parC, DNA topoisomerase 4 subunit A, Staphylococcus aureus

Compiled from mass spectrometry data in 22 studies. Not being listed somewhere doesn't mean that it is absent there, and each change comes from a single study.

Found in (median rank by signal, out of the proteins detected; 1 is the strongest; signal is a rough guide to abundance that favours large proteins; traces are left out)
  cultured cells — #410 of 1300 (21 studies, middle half 340 to 520)

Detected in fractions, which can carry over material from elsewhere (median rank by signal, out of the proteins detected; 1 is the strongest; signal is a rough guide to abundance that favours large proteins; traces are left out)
  cultured cells, culture medium — #180 of 800 (1 study)

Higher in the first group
  monensin-resistant mutant 3 vs susceptible parent strain [Staphylococcus aureus USA300 JE2 strains grown in Mueller-Hinton broth]: 1.6x (n=2)
  monensin-resistant mutant 4 vs susceptible parent strain [Staphylococcus aureus USA300 JE2 strains grown in Mueller-Hinton broth]: 1.3x (n=2)

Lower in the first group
  16 h vs 3 h of growth [secreted proteins from Staphylococcus aureus USA300 LAC cultures grown in TSB]: 3.1x (n=4)
  growth on bovine serum vs growth on BHI [Staphylococcus aureus JE2 (MRSA) cultures grown on agar]: 1.7x (n=5)